## TG 20:4_30:2

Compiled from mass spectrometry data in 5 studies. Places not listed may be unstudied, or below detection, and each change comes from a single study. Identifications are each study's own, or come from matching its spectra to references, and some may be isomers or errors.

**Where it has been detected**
* blood plasma (Homo sapiens): 2 studies
* liver (Mus musculus): 1 study
* white adipose tissue (Myotis lucifugus): 1 study

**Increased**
* bone marrow-derived macrophages from male C57BL/6J mice | TLR4 ligand (48 h) vs no ligand, both preloaded with acetylated LDL | quantified only in TLR4 + AcLDL (n=4)

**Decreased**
* liver of adult male mice | chronic 10% CCl4 vs olive oil control | 4.4× (n=6)
* liver of adult male mice | acute 5% CCl4 vs olive oil control | 1.9× (n=6)